# 40S ribosomal protein S12 (Rps12l11), Rattus norvegicus

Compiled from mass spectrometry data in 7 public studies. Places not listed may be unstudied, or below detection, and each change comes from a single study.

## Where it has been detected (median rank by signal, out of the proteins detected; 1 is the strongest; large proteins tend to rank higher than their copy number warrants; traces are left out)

INS-1E cells	#280 of 10000 (1 study)
bone marrow mesenchymal stromal cells	#300 of 7300 (1 study)
atrial cardiomyocytes	#870 of 4400 (1 study)
spinal cord	#1700 of 6700 (2 studies, 1200 to 2100)
liver	#2000 of 3500 (1 study)

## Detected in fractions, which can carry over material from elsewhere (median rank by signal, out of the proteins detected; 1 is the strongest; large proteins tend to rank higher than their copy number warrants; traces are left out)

INS-1E cells, membranes	#310 of 9300 (1 study)
INS-1E cells, nucleus	#390 of 9300 (1 study)
INS-1E cells, cytoplasm	#640 of 6800 (1 study)
liver, microsomes	#1200 of 5400 (1 study)

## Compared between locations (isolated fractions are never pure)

cytoplasm vs total lysate, in Rattus norvegicus INS-1E cells: 1.9-fold lower (n=3)